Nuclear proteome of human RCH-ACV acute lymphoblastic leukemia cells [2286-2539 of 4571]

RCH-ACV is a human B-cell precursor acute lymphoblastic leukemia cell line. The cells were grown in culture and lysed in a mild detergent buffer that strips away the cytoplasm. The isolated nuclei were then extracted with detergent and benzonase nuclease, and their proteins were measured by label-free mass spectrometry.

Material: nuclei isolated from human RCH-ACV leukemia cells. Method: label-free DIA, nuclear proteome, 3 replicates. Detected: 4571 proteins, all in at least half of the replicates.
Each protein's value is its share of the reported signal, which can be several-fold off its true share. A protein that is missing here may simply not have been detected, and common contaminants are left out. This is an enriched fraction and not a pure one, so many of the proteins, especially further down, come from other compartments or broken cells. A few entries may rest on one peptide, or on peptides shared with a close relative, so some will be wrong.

symbol	protein	abundance (ppm)	found_in	known_location
ANP32E	Acidic leucine-rich nuclear phosphoprotein 32 family member E	42	3/3	cytoplasm and nucleus
RTN4	Reticulon-4	42	3/3	endoplasmic reticulum and cell membrane
VCL	Vinculin	42	3/3	cell membrane and cell junction
UBA1	Ubiquitin-like modifier-activating enzyme 1	42	3/3	cytoplasm and mitochondrion
LUZP1	Leucine zipper protein 1	42	3/3	cytoplasm and cytoskeleton
PIAS2	E3 SUMO-protein ligase PIAS2	42	3/3	nucleus and pml body
CLP1	Polyribonucleotide 5'-hydroxyl-kinase Clp1	42	3/3	nucleus
BRD9	Bromodomain-containing protein 9	42	3/3	nucleus
IKBIP	Inhibitor of nuclear factor kappa-B kinase-interacting protein	42	3/3	endoplasmic reticulum
TRUB1	Pseudouridylate synthase TRUB1	42	3/3	nucleus and cytoplasm
NKTR	NK-tumor recognition protein	42	3/3	cell membrane
KLF13	Krueppel-like factor 13	42	3/3	nucleus
TOMM34	Mitochondrial import receptor subunit TOM34	42	3/3	cytoplasm and mitochondrion
IBA57	Iron-sulfur cluster assembly factor IBA57, mitochondrial	42	3/3	mitochondrion
LYN	Tyrosine-protein kinase Lyn	42	3/3	cell membrane and nucleus
MVB12A	Multivesicular body subunit 12A	42	3/3	cytoplasm and nucleus
RTCA	RNA 3'-terminal phosphate cyclase	42	3/3	nucleus and nucleoplasm
TOP3A	DNA topoisomerase 3-alpha	42	3/3	mitochondrion
ZNF644	Zinc finger protein 644	42	3/3	nucleus
QRICH1	Transcriptional regulator QRICH1	42	3/3	nucleus and cytoplasm
BACH2	Transcription regulator protein BACH2	42	3/3	cytoplasm and nucleus
TBRG4	FAST kinase domain-containing protein 4	42	3/3	mitochondrion
HASPIN	Serine/threonine-protein kinase haspin	42	3/3	nucleus and chromosome
PRKRA	Interferon-inducible double-stranded RNA-dependent protein kinase activator A	42	3/3	cytoplasm and perinuclear region
RBFOX2	RNA binding protein fox-1 homolog 2	42	3/3	nucleus and cytoplasm
GOLGA7	Golgin subfamily A member 7	41	3/3	Golgi
MNAT1	CDK-activating kinase assembly factor MAT1	41	3/3	nucleus
POLDIP2	Polymerase delta-interacting protein 2	41	3/3	mitochondrion and nucleus
ERAL1	GTPase Era, mitochondrial	41	3/3	mitochondrion
XPA	DNA repair protein complementing XP-A cells	41	3/3	nucleus
CD22	B-cell receptor CD22	41	3/3	cell membrane
ANAPC10	Anaphase-promoting complex subunit 10	41	3/3	
RAD51	DNA repair protein RAD51 homolog 1	41	3/3	nucleus and cytoplasm
ARF6	ADP-ribosylation factor 6	41	3/3	cytoplasm and cytosol
SELENOH	Selenoprotein H	41	3/3	
SHPRH	E3 ubiquitin-protein ligase SHPRH	41	3/3	
SACM1L	Phosphatidylinositol-3-phosphatase SAC1	41	3/3	endoplasmic reticulum and Golgi
ACO2	Aconitate hydratase, mitochondrial	41	3/3	mitochondrion
OGDH	2-oxoglutarate dehydrogenase complex component E1	41	3/3	mitochondrion and nucleus
FOXP4	Forkhead box protein P4	41	3/3	nucleus
FOXK1	Forkhead box protein K1	41	3/3	nucleus and cytoplasm
GUF1	Translation factor GUF1, mitochondrial	41	3/3	mitochondrion
WRN	Bifunctional 3'-5' exonuclease/ATP-dependent helicase WRN	41	3/3	nucleus and nucleolus
TTC7A	Tetratricopeptide repeat protein 7A	41	3/3	cytoplasm and cell membrane
ING3	Inhibitor of growth protein 3	41	3/3	nucleus
MED22	Mediator of RNA polymerase II transcription subunit 22	41	3/3	nucleus
HLA-B	HLA class I histocompatibility antigen, B alpha chain	41	3/3	cell membrane and endoplasmic reticulum
TIMM8B	Mitochondrial import inner membrane translocase subunit Tim8 B	41	3/3	mitochondrion
MED8	Mediator of RNA polymerase II transcription subunit 8	41	3/3	nucleus
APBB1IP	Amyloid beta A4 precursor protein-binding family B member 1-interacting protein	41	3/3	cell membrane and cell projection
ELOC	Elongin-C	41	3/3	nucleus
LRRC41	Leucine-rich repeat-containing protein 41	41	3/3	
ESS2	Splicing factor ESS-2 homolog	41	3/3	nucleus
SNRNP35	U11/U12 small nuclear ribonucleoprotein 35 kDa protein	41	3/3	nucleus
SYNRG	Synergin gamma	41	3/3	cytoplasm and Golgi
CTNNB1	Catenin beta-1	41	3/3	cytoplasm and nucleus
ARL4C	ADP-ribosylation factor-like protein 4C	41	3/3	cell projection and filopodium
AURKB	Aurora kinase B	40	3/3	nucleus and chromosome
CDK2AP1	Cyclin-dependent kinase 2-associated protein 1	40	3/3	nucleus and chromosome
CWC25	Pre-mRNA-splicing factor CWC25 homolog	40	3/3	nucleus
TPM2	Tropomyosin beta chain	40	3/3	cytoplasm and cytoskeleton
ANKRD11	Ankyrin repeat domain-containing protein 11	40	3/3	nucleus
COQ8A	Atypical kinase COQ8A, mitochondrial	40	3/3	mitochondrion
TEX10	Testis-expressed protein 10	40	3/3	nucleus and nucleoplasm
FAM20B	Glycosaminoglycan xylosylkinase	40	3/3	Golgi
TMEM230	Transmembrane protein 230	40	3/3	membrane and Golgi
CDK5	Cyclin-dependent kinase 5	40	3/3	cytoplasm and nucleus
UBP1	Upstream-binding protein 1	40	3/3	nucleus
RCOR3	REST corepressor 3	40	3/3	nucleus
EIF2D	Eukaryotic translation initiation factor 2D	40	3/3	cytoplasm
SPG7	Mitochondrial inner membrane m-AAA protease component paraplegin	40	3/3	mitochondrion
ERI1	3'-5' exoribonuclease 1	40	3/3	cytoplasm and nucleus
MRM3	rRNA methyltransferase 3, mitochondrial	40	3/3	mitochondrion
NRIP1	Nuclear receptor-interacting protein 1	40	3/3	nucleus
ELL	RNA polymerase II elongation factor ELL	40	3/3	nucleus and cajal body
ETV6	Transcription factor ETV6	40	3/3	nucleus
PCMT1	Protein-L-isoaspartate(D-aspartate) O-methyltransferase	40	3/3	cytoplasm and cytosol
ACADVL	Very long-chain specific acyl-CoA dehydrogenase, mitochondrial	40	3/3	mitochondrion
FDFT1	Squalene synthase	40	3/3	endoplasmic reticulum
CCNT1	Cyclin-T1	40	3/3	nucleus
EXOSC3	Exosome complex component RRP40	40	3/3	cytoplasm and nucleus
MT-CO1	Cytochrome c oxidase subunit 1	39	3/3	mitochondrion
DDA1	DET1- and DDB1-associated protein 1	39	3/3	
SPN	Leukosialin	39	3/3	membrane and cell projection
NME6	Nucleoside diphosphate kinase 6	39	3/3	
MRPS35	Small ribosomal subunit protein mS35	39	3/3	mitochondrion
MLST8	Target of rapamycin complex subunit LST8	39	3/3	lysosome and cytoplasm
BABAM2	BRISC and BRCA1-A complex member 2	39	3/3	cytoplasm and nucleus
TRAPPC4	Trafficking protein particle complex subunit 4	39	3/3	postsynaptic cell membrane and Golgi
FAM50A	Protein FAM50A	39	3/3	nucleus
SACS	Sacsin	39	3/3	cytoplasm
PSD3	PH and SEC7 domain-containing protein 3	39	3/3	cell membrane and cell projection
SH3KBP1	SH3 domain-containing kinase-binding protein 1	39	3/3	cytoplasm and cytoskeleton
DNAJC10	DnaJ homolog subfamily C member 10	39	3/3	endoplasmic reticulum
NECAP1	Adaptin ear-binding coat-associated protein 1	39	3/3	cytoplasmic vesicle and clathrin-coated vesicle membrane
TAF7	Transcription initiation factor TFIID subunit 7	39	3/3	nucleus
KBTBD11	Kelch repeat and BTB domain-containing protein 11	39	3/3	
COPS4	COP9 signalosome complex subunit 4	39	3/3	cytoplasm and nucleus
SGTA	Small glutamine-rich tetratricopeptide repeat-containing protein alpha	39	3/3	cytoplasm and nucleus
BAP18		39	3/3	
PAGR1	PAXIP1-associated glutamate-rich protein 1	39	3/3	nucleus
CARS2	Probable cysteine--tRNA ligase, mitochondrial	39	3/3	mitochondrion
MICAL1	[F-actin]-monooxygenase MICAL1	39	3/3	cytoplasm and cytoskeleton
SETD2	Histone-lysine N-methyltransferase SETD2	39	3/3	nucleus and chromosome
EHD1	EH domain-containing protein 1	39	3/3	recycling endosome membrane and early endosome membrane
GTSE1	G2 and S phase-expressed protein 1	39	3/3	cytoplasm and cytoskeleton
B3GAT3	Galactosylgalactosylxylosylprotein 3-beta-glucuronosyltransferase 3	39	3/3	Golgi
CHMP1B	Charged multivesicular body protein 1b	39	3/3	cytoplasm and cytosol
BAK1	Bcl-2 homologous antagonist/killer	39	3/3	mitochondrion
SFXN3	Sideroflexin-3	39	3/3	mitochondrion
FECH	Ferrochelatase, mitochondrial	39	3/3	mitochondrion
DDX18	ATP-dependent RNA helicase DDX18	39	3/3	nucleus and nucleolus
ZYX	Zyxin	39	3/3	cytoplasm and cytoskeleton
TRPT1	tRNA 2'-phosphotransferase 1	39	2/3	
MRPL16	Large ribosomal subunit protein uL16m	39	3/3	mitochondrion
SLC43A3	Equilibrative nucleobase transporter 1	39	3/3	basolateral cell membrane
MT-ND4	NADH-ubiquinone oxidoreductase chain 4	39	3/3	mitochondrion
SCFD1	Sec1 family domain-containing protein 1	38	3/3	cytoplasm and endoplasmic reticulum
UTP18	U3 small nucleolar RNA-associated protein 18 homolog	38	3/3	nucleus and nucleolus
ACTR6	Actin-related protein 6	38	3/3	cytoplasm and cytoskeleton
WDR55	WD repeat-containing protein 55	38	3/3	nucleus and nucleolus
RRM2	Ribonucleoside-diphosphate reductase subunit M2	38	3/3	cytoplasm and nucleus
ATP1A1	Sodium/potassium-transporting ATPase subunit alpha-1	38	3/3	cell membrane and basolateral cell membrane
SKP2	S-phase kinase-associated protein 2	38	3/3	cytoplasm and nucleus
SRGAP2	SLIT-ROBO Rho GTPase-activating protein 2	38	3/3	cell membrane and cell projection
RAB8A	Ras-related protein Rab-8A	38	3/3	cell membrane and Golgi
SINHCAF	SIN3-HDAC complex-associated factor	38	3/3	nucleus
DIMT1	Dimethyladenosine transferase	38	3/3	nucleus and nucleoplasm
KMT2C	Histone-lysine N-methyltransferase 2C	38	3/3	nucleus
SNX5	Sorting nexin-5	38	3/3	endosome and early endosome
RRAS2	Ras-related protein R-Ras2	38	3/3	cell membrane and Golgi
CAST	Calpastatin	38	3/3	
DCUN1D1	DCN1-like protein 1	38	3/3	nucleus and cytoplasm
COPE	Coatomer subunit epsilon	38	3/3	cytoplasm and Golgi
PBX3	Pre-B-cell leukemia transcription factor 3	38	3/3	nucleus
UFM1	Ubiquitin-fold modifier 1	38	3/3	nucleus and cytoplasm
MIS12	Protein MIS12 homolog	38	3/3	chromosome and centromere
NUCKS1	Nuclear ubiquitous casein and cyclin-dependent kinase substrate 1	38	3/3	nucleus and chromosome
TBX21	T-box transcription factor TBX21	38	3/3	nucleus
PURB	Transcriptional regulator protein Pur-beta	38	3/3	nucleus
NVL	Nuclear valosin-containing protein-like	38	3/3	nucleus and nucleoplasm
DTD1	D-aminoacyl-tRNA deacylase 1	38	3/3	nucleus and cytoplasm
GLYR1	Cytokine-like nuclear factor N-PAC	38	3/3	nucleus and chromosome
DTL	Denticleless protein homolog	38	3/3	nucleus and cytoplasm
WASHC3	WASH complex subunit 3	38	3/3	early endosome
RPL11	Large ribosomal subunit protein uL5	38	3/3	nucleus and nucleolus
DNAJC7	DnaJ homolog subfamily C member 7	38	3/3	cytoplasm and nucleus
TADA3	Transcriptional adapter 3	38	3/3	nucleus
PNO1	RNA-binding protein PNO1	38	3/3	nucleus and nucleolus
MRPS14	Small ribosomal subunit protein uS14m	38	3/3	mitochondrion
SUGT1	Protein SGT1 homolog	38	3/3	cytoplasm and nucleus
LAS1L	Ribosomal biogenesis protein LAS1L	38	3/3	nucleus and nucleolus
NDUFA3	NADH dehydrogenase [ubiquinone] 1 alpha subcomplex subunit 3	38	3/3	mitochondrion
BDH1	D-beta-hydroxybutyrate dehydrogenase, mitochondrial	38	2/3	mitochondrion
ZNF219	Zinc finger protein 219	38	3/3	nucleus
TBK1	Serine/threonine-protein kinase TBK1	38	3/3	cytoplasm
RPP30	Ribonuclease P protein subunit p30	38	3/3	nucleus and nucleolus
PARP12	Protein mono-ADP-ribosyltransferase PARP12	38	3/3	nucleus and Golgi
RAB2A	Ras-related protein Rab-2A	38	3/3	endoplasmic reticulum and melanosome
ARHGEF1	Rho guanine nucleotide exchange factor 1	38	3/3	cytoplasm and membrane
PIP4K2B	Phosphatidylinositol 5-phosphate 4-kinase type-2 beta	37	3/3	endoplasmic reticulum and cell membrane
SENP6	Sentrin-specific protease 6	37	3/3	nucleus
MYSM1	Deubiquitinase MYSM1	37	3/3	nucleus and cytoplasm
RMDN1	Regulator of microtubule dynamics protein 1	37	3/3	cytoplasm and cytoskeleton
TSN	Translin	37	3/3	cytoplasm and nucleus
GATD1	Glutamine amidotransferase-like class 1 domain-containing protein 1	37	3/3	secreted and early endosome
LARP4B	La-related protein 4B	37	3/3	cytoplasm and cytosol
BRAP	BRCA1-associated protein	37	3/3	cytoplasm
CCDC22	Coiled-coil domain-containing protein 22	37	3/3	endosome and cytoplasm
CLIP2	CAP-Gly domain-containing linker protein 2	37	3/3	cytoplasm and cytoskeleton
PPP3CC	Serine/threonine-protein phosphatase 2B catalytic subunit gamma isoform	37	3/3	mitochondrion
SCO1	Protein SCO1 homolog, mitochondrial	37	3/3	mitochondrion
TAP1	Antigen peptide transporter 1	37	3/3	endoplasmic reticulum
TXNL1	Thioredoxin-like protein 1	37	3/3	cytoplasm and nucleus
SF3B5	Splicing factor 3B subunit 5	37	3/3	nucleus
AGTPBP1	Cytosolic carboxypeptidase 1	37	3/3	cytoplasm and cytosol
ANKLE2	Ankyrin repeat and LEM domain-containing protein 2	37	3/3	endoplasmic reticulum
STX8	Syntaxin-8	37	3/3	membrane
CCDC50	Coiled-coil domain-containing protein 50	37	3/3	cytoplasm
NSRP1	Nuclear speckle splicing regulatory protein 1	37	3/3	nucleus
DCAKD	Dephospho-CoA kinase domain-containing protein	37	3/3	
NAA35	N-alpha-acetyltransferase 35, NatC auxiliary subunit	37	3/3	cytoplasm
NSFL1C	NSFL1 cofactor p47	37	3/3	nucleus and Golgi
POLD3	DNA polymerase delta subunit 3	37	3/3	cytoplasm and nucleus
MED10	Mediator of RNA polymerase II transcription subunit 10	37	3/3	nucleus
RBM28	RNA-binding protein 28	37	3/3	nucleus and nucleolus
BEND7	BEN domain-containing protein 7	37	3/3	
BRMS1L	Breast cancer metastasis-suppressor 1-like protein	37	3/3	nucleus
KDM5A	Lysine-specific demethylase 5A	37	3/3	nucleus and nucleolus
RNPC3	RNA-binding region-containing protein 3	37	3/3	nucleus
NABP2	SOSS complex subunit B1	37	3/3	nucleus
RPS24	Small ribosomal subunit protein eS24	37	3/3	cytoplasm and nucleus
EPN1	Epsin-1	37	3/3	cytoplasm and cell membrane
MCAT	Malonyl-CoA-acyl carrier protein transacylase, mitochondrial	37	3/3	mitochondrion
DNAJC13	DnaJ homolog subfamily C member 13	37	3/3	early endosome and early endosome membrane
CCT6B	T-complex protein 1 subunit zeta-2	37	2/3	cytoplasm
GPATCH4	G patch domain-containing protein 4	37	3/3	
RYBP	RING1 and YY1-binding protein	37	3/3	nucleus and cytoplasm
TAPBP	Tapasin	37	3/3	endoplasmic reticulum
PDK3	[Pyruvate dehydrogenase (acetyl-transferring)] kinase isozyme 3, mitochondrial	37	3/3	mitochondrion
SBNO1	Protein strawberry notch homolog 1	37	3/3	nucleus
AAR2	Protein AAR2 homolog	37	3/3	
ROCK2	Rho-associated protein kinase 2	36	3/3	cytoplasm and cell membrane
ESF1	ESF1 homolog	36	3/3	nucleus and nucleolus
MBD4	Methyl-CpG-binding domain protein 4	36	3/3	nucleus
TMEM33	Transmembrane protein 33	36	3/3	endoplasmic reticulum and melanosome
DDAH2	Putative hydrolase DDAH2	36	3/3	cytoplasm and mitochondrion
PAN3	PAN2-PAN3 deadenylation complex subunit PAN3	36	3/3	cytoplasm and p-body
MGAT1	Alpha-1,3-mannosyl-glycoprotein 2-beta-N-acetylglucosaminyltransferase	36	3/3	Golgi and cytoplasm
ZMPSTE24	CAAX prenyl protease 1 homolog	36	3/3	endoplasmic reticulum and nucleus
PRDM10	PR domain zinc finger protein 10	36	3/3	nucleus
MARCHF5	E3 ubiquitin-protein ligase MARCHF5	36	3/3	mitochondrion and endoplasmic reticulum
EFHD2	EF-hand domain-containing protein D2	36	2/3	membrane raft
AAAS	Aladin	36	3/3	nucleus and nuclear pore complex
DNAH9	Dynein axonemal heavy chain 9	36	3/3	cytoplasm and cytoskeleton
ZBTB9	Zinc finger and BTB domain-containing protein 9	36	3/3	nucleus
RBM15B	Putative RNA-binding protein 15B	36	3/3	nucleus and nucleoplasm
PRORP	Mitochondrial ribonuclease P catalytic subunit	36	3/3	mitochondrion
DNM1L	Dynamin-1-like protein	36	3/3	cytoplasm and cytosol
INPPL1	Phosphatidylinositol 3,4,5-trisphosphate 5-phosphatase 2	36	3/3	cytoplasm and cytosol
IRF2BPL	Probable E3 ubiquitin-protein ligase IRF2BPL	36	3/3	nucleus
ABI2	Abl interactor 2	36	3/3	cytoplasm and nucleus
UBAC2	Ubiquitin-associated domain-containing protein 2	36	3/3	endoplasmic reticulum
VPS13A	Intermembrane lipid transfer protein VPS13A	36	3/3	mitochondrion and endoplasmic reticulum
PPP4R2	Serine/threonine-protein phosphatase 4 regulatory subunit 2	36	3/3	cytoplasm and cytoskeleton
EIF2B3	Translation initiation factor eIF2B subunit gamma	36	3/3	cytoplasm and cytosol
MPHOSPH6	M-phase phosphoprotein 6	36	3/3	nucleus and nucleolus
CBX4	E3 SUMO-protein ligase CBX4	36	3/3	nucleus
MTNAP1	Mitochondrial nucleoid-associated protein 1	36	3/3	mitochondrion
RHOT1	Mitochondrial Rho GTPase 1	36	3/3	mitochondrion
NEMF	Ribosome quality control complex subunit NEMF	36	3/3	cytoplasm and cytosol
CAPZA2	F-actin-capping protein subunit alpha-2	36	3/3	
PSMB4	Proteasome subunit beta type-4	36	3/3	cytoplasm and nucleus
GMFG	Glia maturation factor gamma	36	3/3	
PIK3R1	Phosphatidylinositol 3-kinase regulatory subunit alpha	35	3/3	
FBXO38	F-box only protein 38	35	3/3	cytoplasm and cytosol
P4HB	Protein disulfide-isomerase	35	3/3	endoplasmic reticulum and melanosome
FOXO1	Forkhead box protein O1	35	3/3	cytoplasm and nucleus
DPM1	Dolichol-phosphate mannosyltransferase subunit 1	35	3/3	endoplasmic reticulum
USF2	Upstream stimulatory factor 2	35	3/3	nucleus
ZDHHC13	Palmitoyltransferase ZDHHC13	35	3/3	Golgi and cytoplasmic vesicle membrane
SETX	Probable helicase senataxin	35	3/3	nucleus and nucleoplasm
HMCES	Abasic site processing protein HMCES	35	3/3	chromosome
ARIH1	E3 ubiquitin-protein ligase ARIH1	35	3/3	cytoplasm and nucleus
UTP6	U3 small nucleolar RNA-associated protein 6 homolog	35	3/3	nucleus and nucleolus
FSD1	Fibronectin type III and SPRY domain-containing protein 1	35	3/3	cytoplasm and cytoskeleton
MED6	Mediator of RNA polymerase II transcription subunit 6	35	3/3	nucleus
TFCP2	Alpha-globin transcription factor CP2	35	3/3	nucleus
PES1	Pescadillo homolog	35	3/3	nucleus and nucleolus
NTHL1	Endonuclease III-like protein 1	35	3/3	nucleus and mitochondrion
ATP6V0D1	V-type proton ATPase subunit d 1	35	3/3	membrane and lysosome
NACA4P	Putative nascent polypeptide-associated complex subunit alpha-like protein	35	3/3	
GTPBP10	GTP-binding protein 10	35	3/3	nucleus and nucleolus
ABHD10	Palmitoyl-protein thioesterase ABHD10, mitochondrial	35	3/3	mitochondrion